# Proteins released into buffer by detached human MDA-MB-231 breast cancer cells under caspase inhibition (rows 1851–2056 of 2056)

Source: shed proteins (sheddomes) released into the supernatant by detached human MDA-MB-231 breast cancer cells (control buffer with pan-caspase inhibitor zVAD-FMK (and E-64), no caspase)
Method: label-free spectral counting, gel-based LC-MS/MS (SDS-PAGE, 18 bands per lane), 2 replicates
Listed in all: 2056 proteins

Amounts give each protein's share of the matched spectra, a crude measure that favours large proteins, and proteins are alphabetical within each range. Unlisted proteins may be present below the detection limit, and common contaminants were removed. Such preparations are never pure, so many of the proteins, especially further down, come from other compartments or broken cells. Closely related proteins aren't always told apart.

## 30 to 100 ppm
gene,annotated in
ABCF2,
ACBD3,Golgi and mitochondrion
ADRM1,cytoplasm and nucleus
AGO2,cytoplasm and p-body
AGRN,secreted and extracellular space
ANK1,cytoplasm and cytoskeleton
AP1G2,Golgi and cytoplasmic vesicle membrane
AP5S1,cytoplasm and cytosol
APP,cell membrane and membrane
ARL6,cell projection and cilium membrane
ARL6IP5,endoplasmic reticulum and cell membrane
ARRB1,cytoplasm and nucleus
ASF1B,nucleus and cytoplasm
ATG3,cytoplasm
BABAM1,cytoplasm and nucleus
BAD,mitochondrion and cytoplasm
BCAS2,nucleus and nucleolus
BOD1L1,chromosome
BTAF1,nucleus
CAVIN3,cytoplasm and membrane
CCNB1,cytoplasm and nucleus
CCNK,nucleus
CDC42BPB,cytoplasm and cell membrane
CDK4,cytoplasm and nucleus
CHD1/CHD2,nucleus and cytoplasm
CHM,cytoplasm and cytosol
CHMP5,cytoplasm and cytosol
CHRAC1,nucleus
CLASP1,cytoplasm and cytoskeleton
CLDN4/CLDN9/CLDN6/…,cell junction and tight junction
CNP,membrane and melanosome
COG1,Golgi
COG2,Golgi
COG3,Golgi
COMMD10,cytoplasm and nucleus
COPS7B,cytoplasm and nucleus
CPNE3,nucleus and cytoplasm
CPSF6,nucleus and nucleoplasm
CPTP,cytoplasm and cytosol
CTNNA2,cell membrane and cytoplasm
CTNNB1,cytoplasm and nucleus
CYFIP2,cytoplasm and nucleus
DDX47,nucleus and nucleolus
DIP2B,cell projection and dendrite
DNAJC8,nucleus
DPP8,cytoplasm
DPYD,cytoplasm
DR1,nucleus
DRAP1,nucleus
DYNLT3,nucleus and cytoplasm
EHBP1,cytoplasm and membrane
EIF2B4,cytoplasm and cytosol
ELP2,cytoplasm and nucleus
ELP3,cytoplasm and nucleus
ELP5,nucleus and cytoplasm
ENY2,nucleus and nucleoplasm
ERBIN,cell junction and hemidesmosome
ESYT1,endoplasmic reticulum and cell membrane
EWSR1,nucleus and cytoplasm
EXOC1,midbody and midbody ring
EXOSC4,cytoplasm and nucleus
EXOSC6,cytoplasm and nucleus
FAU,cytoplasm and nucleus
FBXO21,
FHIP2A,
FKBP15,cytoplasm and cell projection
FUBP3,nucleus
GALK1,
GCC2,cytoplasm and Golgi
GEMIN4,cytoplasm and nucleus
GET4,cytoplasm and cytosol
GGH,secreted and extracellular space
GNG12,cell membrane
GPKOW,nucleus
GPN1,cytoplasm and nucleus
GPN3,
GRPEL1,mitochondrion
GSTM4,cytoplasm
HDDC2,
HDHD2,
HEATR5A,
HEG1,cell membrane and cell junction
HSPA9,mitochondrion and nucleus
HSPE1,mitochondrion
IFIT2,cytoplasm and endoplasmic reticulum
IFITM3/IFITM1/IFITM2,cell membrane and late endosome membrane
ILKAP,cytoplasm
INPP4B,
ITSN1,endomembrane system and synapse
KIF13B/KIF13A,cytoplasm and cytoskeleton
KIF1B/KIF1A,cytoplasm and cytoskeleton
KYAT3,
LANCL2,nucleus and cytoplasm
LGALS3BP,secreted and extracellular space
LMAN2,endoplasmic reticulum and Golgi
MAPRE2,cytoplasm and cytoskeleton
MBNL1/MBNL2,nucleus and cytoplasm
MCAM,membrane
ME1,cytoplasm
MESD,endoplasmic reticulum
MIER1,nucleus and cytoplasm
MRI1,nucleus and cytoplasm
MTMR1,cell membrane and cytoplasm
NANP,
NAT1,cytoplasm
NDC80,nucleus and chromosome
NDRG1,cytoplasm and cytosol
NDRG3,
NELFA,nucleus
NELFCD,nucleus
NHEJ1,nucleus and chromosome
NHP2,nucleus and nucleolus
NOSIP,cytoplasm and nucleus
NUDCD2,chromosome and centromere
NUDCD3,
NUDT16L1,nucleus
OPTN,cytoplasm and perinuclear region
OTUB2,
OTUD6B,
PATL1,cytoplasm and p-body
PAWR,cytoplasm and nucleus
PCID2,cytoplasm and nucleus
PCNP,nucleus
PDE6D,cytoplasm and cytosol
PDLIM4,cytoplasm and cytoskeleton
PDLIM7,cytoplasm and cytoskeleton
PEF1,cytoplasm and endoplasmic reticulum
PHYHD1,
PIK3C2A,cell membrane and cytoplasmic vesicle
PIK3R2,
PIN4,nucleus and nucleolus
POFUT1,endoplasmic reticulum
POLR2J/POLR2J3/POLR2J2,nucleus
POLR2L,nucleus and nucleolus
POMP,cytoplasm and cytosol
PPIL1,nucleus
PPIL3,
PPP1R13L,cytoplasm and nucleus
PPP4R2,cytoplasm and cytoskeleton
PPP4R3A,cytoplasm and cytoskeleton
PRIM2,
PRKCA,cytoplasm and cell membrane
PRPS2,
PSMD9,
PSPC1,nucleus and nucleolus
PTPRK,cell junction and adherens junction
PWP1,nucleus and nucleolus
RAB11FIP5,cytoplasm and recycling endosome membrane
RAB8B,cell membrane and cytoplasmic vesicle
RALA,cell membrane and cleavage furrow
RANBP2,nucleus and nuclear pore complex
RBBP5,nucleus
RIGI,cytoplasm and cell projection
RMC1,lysosome and late endosome membrane
RNMT,nucleus
RPL24,cytoplasm
RPL34,cytoplasm and cytosol
RPP40,nucleus and nucleolus
RRP12,nucleus and nucleolus
RRP9,nucleus and nucleolus
SAP18,nucleus and cytoplasm
SEMA4D,cell membrane
SETD3,cytoplasm and nucleus
SF3A2,nucleus
SH3BGRL2,nucleus
SH3GL1,cytoplasm and early endosome membrane
SH3GLB1,cytoplasm and Golgi
SMARCA5,nucleus and chromosome
SNRNP70,nucleus and nucleoplasm
SNX17,cytoplasm and early endosome
SNX27,early endosome membrane and cytoplasm
SORBS3,cell junction and cytoplasm
SPATS2L,cytoplasm and nucleus
SRP9,cytoplasm
SRSF11,nucleus
SRSF2,nucleus and nucleoplasm
SRSF5,nucleus
SRSF6,nucleus
STX5,endoplasmic reticulum and Golgi
SUSD5,membrane
TAGLN,cytoplasm
TBC1D13,membrane and cytoplasm
TBC1D15,cytoplasm
TCAF1,cell membrane
TDP1,nucleus and cytoplasm
TLE1/TLE4,nucleus
TNFAIP8,cytoplasm
TTC38,
TUBGCP3,cytoplasm and cytoskeleton
TXNDC12,endoplasmic reticulum
TXNDC5,endoplasmic reticulum
U2AF1,nucleus
UBE2G1,
UFM1,nucleus and cytoplasm
USP13,cytoplasm
VAMP3/VAMP2,early endosome membrane and recycling endosome membrane
VPS18,late endosome membrane and lysosome
VPS26B,cytoplasm and membrane
VRK1,nucleus and cytoplasm
WASHC2A/WASHC2C,early endosome membrane and cell membrane
WASHC5,cytoplasm and cytosol
WBP11,nucleus and cytoplasm
WDR12,nucleus and nucleolus
WDR82,nucleus and chromosome
ZBTB8OS,
ZFHX2/ZFHX4,nucleus